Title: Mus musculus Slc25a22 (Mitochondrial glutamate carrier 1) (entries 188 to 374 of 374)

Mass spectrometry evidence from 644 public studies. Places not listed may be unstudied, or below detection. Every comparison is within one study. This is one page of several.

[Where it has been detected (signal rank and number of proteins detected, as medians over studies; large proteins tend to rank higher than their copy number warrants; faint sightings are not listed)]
mIMCD3 cells [no. 3100 of 5400 (1 study)]
preMegE bone marrow progenitors [no. 2700 of 4200 (1 study)]
AML cells [no. 3200 of 5600 (1 study)]
alveolar type 2 cells [no. 2600 of 3700 (1 study)]
oocytes [no. 3000 of 4800 (2 studies, 2500 to 3500)]
cytotoxic T cells [no. 3500 of 6600 (5 studies, 3400 to 4100)]
lung fibroblasts [no. 3700 of 7100 (1 study)]
bone marrow inflammatory monocytes [no. 3600 of 6700 (1 study)]
neocortex [no. 3200 of 5100 (1 study)]
glomeruli [no. 4400 of 9700 (1 study)]
retinal progenitor cells [no. 3100 of 4700 (1 study)]
small cell lung cancer cells [no. 3400 of 5700 (1 study)]
embryonic stem cells [no. 3400 of 5600 (11 studies, middle half 2700 to 3800)]
B cells [no. 3700 of 6800 (2 studies, 3000 to 4400)]
spinal cord stem cell cultures [no. 3200 of 4900 (1 study)]
Th2 cells [no. 3900 of 7200 (2 studies, 3200 to 4600)]
Hoxb8 progenitor cells [no. 3200 of 4800 (1 study)]
cortical GFP-negative cells [no. 3200 of 4700 (1 study)]
podocytes [no. 3400 of 5500 (2 studies, 2500 to 4400)]
activated splenocytes [no. 3300 of 5000 (1 study)]
cardiac outflow tract [no. 3800 of 6200 (1 study)]
pancreatic cancer cells [no. 4200 of 7100 (1 study)]
round spermatids [no. 4200 of 7000 (1 study)]
pancreatic epithelial cells [no. 3700 of 5400 (1 study)]
blood progenitor cells [no. 4600 of 8300 (1 study)]
cancer-associated fibroblasts [no. 3800 of 5500 (1 study)]
B16-F10 cells [no. 4400 of 7400 (1 study)]
γδT17 cells [no. 4000 of 6100 (1 study)]
forearm bone [no. 4300 of 6400 (1 study)]
pluripotent stem cells [no. 4600 of 7000 (1 study)]
lymph node T cells [no. 4600 of 7000 (1 study)]
spermatocytes [no. 4800 of 7000 (1 study)]

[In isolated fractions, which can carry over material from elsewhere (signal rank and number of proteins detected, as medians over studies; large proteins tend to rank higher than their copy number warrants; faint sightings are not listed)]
prefrontal cortex, synaptic membranes [no. 31 of 3100 (1 study)]
striatum, synaptic membranes [no. 45 of 2700 (2 studies, 19 to 71)]
striatum, synaptic mitochondria [no. 30 of 1000 (1 study)]
hippocampus, synaptic membranes [no. 95 of 2900 (1 study)]
inferior colliculus, synaptosome-enriched P2 fraction [no. 120 of 4700 (1 study)]
retina, membranes [no. 93 of 2600 (2 studies, 65 to 120)]
cortical neuron soma, soma [no. 160 of 5800 (1 study)]
striatum synaptosomes, synaptosomes [no. 100 of 2500 (1 study)]
hippocampus, synaptosomes [no. 140 of 3900 (6 studies, 94 to 240)]
hippocampus, autophagic vesicles [no. 95 of 1800 (1 study)]
hippocampus, P2 membrane fraction [no. 120 of 2900 (1 study)]
cerebral cortex, synaptosomes [no. 200 of 6400 (2 studies, 170 to 230)]
brain, synaptosomes [no. 130 of 1800 (1 study)]
cortical neuron neurites, neurites [no. 210 of 4500 (1 study)]
brain, mitochondria [no. 150 of 2400 (3 studies, 44 to 190)]
cerebral cortex, synaptic membranes [no. 110 of 1100 (1 study)]
cerebellum, synaptic membranes [no. 180 of 3000 (1 study)]
synaptosomes [no. 160 of 2300 (2 studies, 130 to 190)]
hippocampus, FACS-sorted mossy fiber synaptosomes [no. 190 of 2400 (1 study)]
striatum, synaptosomes [no. 360 of 7800 (1 study)]
cerebral cortex, synaptic fraction [no. 170 of 1700 (1 study)]
retina photoreceptor segments, photoreceptor segments [no. 240 of 3000 (1 study)]
forebrain, integral membranes [no. 230 of 1900 (1 study)]
brain, myelin [no. 220 of 1600 (1 study)]
liver, mitochondria [no. 240 of 1900 (6 studies, 190 to 500)]
brown adipocytes, mitochondria [no. 320 of 3200 (1 study)]
brain, membranes [no. 370 of 3900 (3 studies, 320 to 400)]
striatum, crude synaptosomes [no. 180 of 830 (1 study)]
cerebral cortex, cytosol [no. 580 of 8200 (1 study)]
cerebral cortex, synaptoneurosomes [no. 480 of 5500 (2 studies, 380 to 580)]
brain, synaptoneurosomes [no. 440 of 4300 (1 study)]
heart, mitochondria [no. 320 of 2000 (2 studies, 260 to 360)]
brown adipose tissue, mitochondria [no. 270 of 1100 (6 studies, 180 to 350)]
retina outer nuclear layer, outer nuclear layer [no. 460 of 3200 (1 study)]
mesothelial cells, membranes [no. 640 of 6000 (1 study)]
liver, cytoplasm [no. 680 of 6600 (1 study)]
primary hepatocytes, insoluble fraction [no. 410 of 2200 (1 study)]
liver, membranes [no. 520 of 3500 (1 study)]
brain, synaptic vesicles [no. 540 of 3100 (1 study)]
brain and spinal cord, myelin [no. 660 of 4400 (1 study)]
GT1-7 cells, light organelle pellet [no. 690 of 3500 (1 study)]
heart, decellularized extracellular matrix [no. 630 of 2600 (1 study)]
heart, membranes [no. 770 of 3800 (2 studies, 750 to 800)]
bone marrow, membranes [no. 1300 of 8500 (1 study)]
spinal cord, insoluble fraction [no. 910 of 3800 (1 study)]
frontal cortex, synaptosomes [no. 830 of 3000 (1 study)]
small intestinal epithelial cells, membranes [no. 1400 of 6400 (1 study)]
brain microvessels, microvascular fragments [no. 1800 of 9100 (1 study)]
heart left ventricle, soluble fraction [no. 1600 of 5500 (1 study)]

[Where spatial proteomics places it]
mitochondrion [cortical neurons, liver, E14TG2a cells, RAW264.7 cells]

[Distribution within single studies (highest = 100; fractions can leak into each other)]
right ventricle 100, left ventricle 92, left atrium 44, right atrium 28
brain 100, liver 57, kidney 25
kidney 100, lung 44, spleen 23, thymus 14
blastocyst 100, morula 76, 8-cell embryo 64, 4-cell embryo 53, down to MII oocytes 41
hippocampus 100, cerebral cortex 88, cerebellum 48
brain 100, liver 47, kidney 16
brain 100, liver 18, subcutaneous white adipose tissue 16, gonadal adipose tissue 14, down to bone marrow 4
dorsal spinal cord 100, dorsal root ganglion 34, sciatic nerve 28, paw skin 3
retina 100, cone photoreceptors 17
fractions of 4T1 cells: blebbisomes 100, motile vesicles 49, 2800 g pellet 45, large extracellular vesicles 8, down to small extracellular vesicles 1

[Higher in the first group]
LPS and IL-4 (24 h) vs naive — CD19+ B cells sorted from lymph nodes of adult C57BL/6 mice — 1.7× (n=3)
voluntary wheel running vs sedentary, female mice at ZT16 — biceps femoris muscle of young mice — 1.9× (n=3)
Compound 27 Elovl1 inhibitor (5 days) vs vehicle — cytoplasmic fraction of bone marrow cells from INR leukemic mice co-cultured with bone marrow endothelial cells — 1.5× (n=3)
Compound 27 Elovl1 inhibitor (7 days) vs vehicle — membrane fraction of bone marrow cells from INR leukemic mice co-cultured with bone marrow endothelial cells — 1.9× (n=3)
LPS vs untreated — bone marrow-derived macrophages of C57BL/6 mice differentiated in culture with CSF1 — 2.4× (n=3)
LPS (10 ng/ml, 24 h) vs untreated — bone marrow-derived macrophages differentiated in vitro with M-CSF from C57BL/6J mice — 1.6× (n=4)
leukemia with homozygous mutant IL7R vs control pro/pre-B cells — sorted CD45-intermediate B220-intermediate IgM-negative pro- and pre-B cell precursors from bone marrow of mice — 1.9× (n=3)
4 weeks vs 1 week of age — brain of C57BL/6J mice — 3.2× (n=9)
cold (6 °C) for 7 days vs thermoneutrality (30 °C) — crude mitochondrial fraction from brown adipose tissue of adult mice — 1.5× (n=3)
CD3/CD28 activation for 24 h vs non-stimulated, empty vector — primary CD4+ T cells from mice transduced with an empty vector — 2× (n=4)
CD3/CD28 activation for 48 h vs non-stimulated, empty vector — primary CD4+ T cells from mice transduced with an empty vector — 2× (n=4)
DSS colitis day 80 vs healthy — decellularized extracellular matrix of colon from mice — 2.9× (n=5)
Clpp knockout vs control, both with non-targeting siRNA — immortalized mouse embryonic fibroblasts — quantified only in CLPP KO (n=3)
Polrmt knockout vs control — Percoll-purified mitochondria from hearts of mice — 1.5× (n=9)
Tfam knockout vs control — Percoll-purified mitochondria from hearts of mice — 1.8× (n=2)
Mterf4 knockout vs control — Percoll-purified mitochondria from hearts of mice — 1.6× (n=4)
Lrpprc knockout vs control — Percoll-purified mitochondria from hearts of mice — 1.6× (n=3)
4 weeks vs 1 week of age — kidney of C57BL/6J mice — 2.7× (n=10)
sepsis-associated acute kidney injury vs sepsis without kidney injury, both 24 h after LPS — kidney of adult male C57BL/6 mice — 1.7× (n=6)
IMT vs vehicle, both on a high-fat diet — liver tissue of adult male C57BL/6N mice on a high-fat diet — 1.5× (n=3)
IMT vs vehicle, both on a high-fat diet — ultrapure mitochondria isolated from liver of adult male C57BL/6N mice on a high-fat diet — 1.8× (n=3)
4 weeks vs 1 week of age — liver of C57BL/6J mice — 1.6× (n=10)
liver-specific Lonp1 knockout vs wild type — liver of mice — 3.3× (n=3)
p62 T352A knock-in vs p62 wild type, both with hepatocyte Atg7 knockout — cytoplasmic fraction of livers from 3-month-old C57BL/6 mice — 1.7×
long-acting glucagon analogue vs vehicle, chow diet — liver of mice — 2.2× (n=4)
Neisseria OMVs (50 µg/mL, 24 h) vs PBS — mouse macrophages in culture — 2× (n=3)
LPS (100 ng/ml, 24 h) vs untrained — macrophages differentiated in culture from mouse Hoxb8 progenitors with M-CSF — 2.8× (n=4)
poly(I:C) (10 µg/ml, 24 h) vs untrained — macrophages differentiated in culture from mouse Hoxb8 progenitors with M-CSF — 3.5× (n=4)
E15.5 vs E14 — neocortex lysate of CD-1 mice — 2.8× (n=3)
rd10 (vehicle-treated) vs normal C57BL/6J — neural retina of mice at postnatal day 18 — 1.6× (n=4)
postnatal day 5 vs day 2 — oocytes isolated from mouse ovaries — 1.8× (n=6)
24 h 2D culture of primary hepatocytes vs whole liver — primary hepatocytes isolated from liver of adult male C57BL/6NTac mice and 2D-cultured vs liver of adult male C57BL/6NTac mice — 3.7× (n=8)
voluntary wheel running vs sedentary, female mice at ZT16 — quadriceps muscle of young mice — 1.7× (n=3)
LPS vs untreated, in ROSA control knockout cells — RAW264.7-Dox-Cas9 mouse macrophage cells with Cas9 induced by doxycycline — 2× (n=3)
round spermatids vs late diplotene spermatocytes — sorted male germ cells from mouse testis — 2.3× (n=3)
4 weeks vs 1 week of age — spleen of C57BL/6J mice — 1.8× (n=10)
cold (5 °C) vs thermoneutral (30 °C), 3 weeks — subcutaneous white adipose tissue of male C57BL/6J mice — 3× (n=5)
Mov10l1 conditional knockout vs littermate control — testes of adult mice — 2.3× (n=5)
pathogenic Th2 (TSLP + anti-GITR) vs classical Th2 polarisation, in HDAC1 knockout cells — in vitro polarised CD4+ T cells from spleen and lymph nodes of mice — 1.3× (n=4)
exercise training vs sedentary — triceps muscle of mice — 1.7× (n=5)

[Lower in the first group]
TLR9 ligand added vs none, in Rock1 knockout B cells stimulated with anti-IgM and anti-CD40 — splenic CD23+ B cells from mice, purified and stimulated in vitro — 1.3× (n=4)
FOXO inhibitor vs none, both with L-carnitine under mTOR inhibitor for 5 days — single pre-implantation mouse embryos — 1.6× (n=5)
Emc3 knockout vs floxed control — brown adipose tissue of mice — 1.7× (n=3)
Usp30 knockout vs wild type, IL-2 maintained — in vitro activated cytotoxic T lymphocytes from mouse, maintained in IL-2 — 5.6× (n=4)
Usp30 knockout vs wild type, both restimulated with anti-CD3 for 4.5 h — in vitro activated cytotoxic T lymphocytes from mouse, maintained in IL-2 — 4.5× (n=4)
Usp30 knockout vs wild type, both restimulated with anti-CD3 for 4.5 h plus cycloheximide — in vitro activated cytotoxic T lymphocytes from mouse, maintained in IL-2 — 5.9× (n=4)
Lonp1 siRNA knockdown vs non-targeting siRNA, both in Clpp knockout cells — immortalized mouse embryonic fibroblasts — quantified only in CLPP KO (n=3)
muscle-specific Taz knockout vs wild type, both on high-fat diet with fish oil — gastrocnemius muscle of adult male mice — 1.6× (n=4)
Bud23 knockout (Mck-Cre) vs Cre-negative littermate control — hearts of 26-day-old Bud23 fl/fl mice — 2× (n=3)
heterozygous Chchd10 mutant knock-in vs wild type — heart tissue of mice — 1.5× (n=4)
AAV wild-type Rbm20 vs PBS, in wild-type mice — hearts of mice — 1.3× (n=4)
Rbm20-R636Q homozygous (DCM) vs wild type, both given PBS — hearts of mice — 1.4× (n=4)
Rbm20 P635L knock-in vs wild type — NP-40 soluble fraction of left ventricles of 14-17 week old mice — 1.5× (n=6)
Rbm20 R636Q knock-in vs wild type — NP-40 soluble fraction of left ventricles of 14-17 week old mice — 1.7× (n=6)
LPS (6 h) vs untreated — immortalized mouse macrophages (wild type) — 1.6× (n=3)
LPS (6 h) vs untreated, in MARCKS knockout cells — immortalized mouse macrophages with CRISPR MARCKS knockout — 1.6× (n=3)
hepatocyte Tsc1 knockout with RagA GTP vs wild type — livers of adult female mice after 24 h fasting — 1.4× (n=4)
high-fat diet with ethanol in drinking water vs untreated — peptidisc membrane protein library from liver of mice — 1.9× (n=3)
hepatocyte-specific Atg7 knockout vs control — cytoplasmic fraction of livers from 3-month-old C57BL/6 mice — 1.8×
hepatocyte Atg7 knockout with p62 S351A vs control — cytoplasmic fraction of livers from 3-month-old C57BL/6 mice — 1.5×
32 °C vs 37 °C, both in 350 mOsm/l medium — quiescent primary lung fibroblasts from mice, grown to confluence in culture — 1.3× (n=2)
tirapazamine-resistant subline (kept in 5 µM tirapazamine) vs parental line — mouse MH22a hepatoma cells — 1.3× (n=3)
Psmb7 knockout vs ROSA control knockout, both stimulated with LPS — RAW264.7-Dox-Cas9 mouse macrophage cells with Cas9 induced by doxycycline — 1.6× (n=3)

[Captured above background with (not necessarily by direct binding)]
astrocyte TurboID endfoot pull-down vs tdTomato control pull-down, both PBS-injected — streptavidin pull-downs of biotinylated proteins from isolated cortical blood vessels of adult mice with astrocyte-specific AAV expression — 3.2× (n=3)
astrocyte TurboID endfoot pull-down vs tdTomato control pull-down, both LPS-injected — streptavidin pull-downs of biotinylated proteins from isolated cortical blood vessels of adult mice with astrocyte-specific AAV expression — 5× (n=3)
wild-type bait pull-down vs control pull-down — affinity pull-downs from cultured mouse cells — 2× (n=3)
TUBA4A pull-down vs GFP alone — affinity pull-downs from cultured mouse cells — quantified only in TUBA4A bait (n=8)
ATG7(2) pull-down vs empty vector pull-down — anti-FLAG pull-downs from Atg7 knockout mouse embryonic fibroblasts — 3.7× (n=3)
photocatalyst CAT-S labeling vs no-catalyst control — streptavidin pull-downs of mitochondrial proximity-labeled proteins from dissociated kidney cells of healthy C57BL/6 mice — 2.8× (n=3)
anti-Z-AAT immunoprecipitation in PiZ mice vs in wild-type mice — anti-human alpha-1 antitrypsin immunoprecipitates from livers of male C57BL/6J mice — 2.7× (n=4)
anti-DDX41 pull-down from wild-type vs IgG control pull-down — anti-DDX41 or IgG immunoprecipitates from mouse retina — 2.4× (n=4)

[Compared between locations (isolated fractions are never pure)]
MoVes vs small EVs — extracellular vesicles from mouse 4T1 breast cancer cells — 120× higher (n=3)
MoVes vs large EVs — extracellular vesicles from mouse 4T1 breast cancer cells — 5.5× higher (n=3)
isolated brain endothelial cells vs full brain tissue — Mus musculus — 11× lower (n=4)
cerebellum vs hippocampus, males — Mus musculus synaptic membranes — 1.6× lower (n=4)
dentate gyrus granule cells vs CA pyramidal cells — Mus musculus — 2.2× lower (n=2)
dorsal spinal cord vs dorsal root ganglia — Mus musculus — 3× higher (n=6)
heart vs skeletal muscle mitochondria, fed — Mus musculus mitochondria — 9.9× higher (n=5)
kidney vs brain — Mus musculus — 4× lower (n=2)
kidney vs brain — Mus musculus — 6.5× lower (n=2)
kidney vs liver, ZT4 — Mus musculus nuclear extract — 8.5× lower (n=3)
kidney vs liver, ZT7 — Mus musculus nuclear extract — 9.6× lower (n=3)
kidney vs liver, ZT10 — Mus musculus nuclear extract — 4.2× lower (n=3)
left atrium vs left ventricle — heart tissue of mice — 2× lower (n=3)
liver vs brain — Mus musculus — 1.8× lower (n=2)
liver vs brain — Mus musculus — 2.1× lower (n=2)
lung vs kidney — Mus musculus — 2.5× lower (n=3)
lung vs liver — Mus musculus membranes — 4.9× lower (n=3)
lung vs liver, ZT7 — Mus musculus nuclear extract — 16× lower (n=3)
lung vs liver, ZT10 — Mus musculus nuclear extract — 12× lower (n=3)
pDC vs cDC2 — Mus musculus — 2× higher (n=4)
podocytes vs endothelial cells — Mus musculus — 1.8× higher (n=5)
outer nuclear layer vs photoreceptor segments, in control mice — Mus musculus — 2.2× lower (n=6)
right atrium vs right ventricle — heart tissue of mice — 3.6× lower (n=3)
epithelial cell-enriched fraction vs whole jejunum tissue — Mus musculus — 2.3× higher (n=9)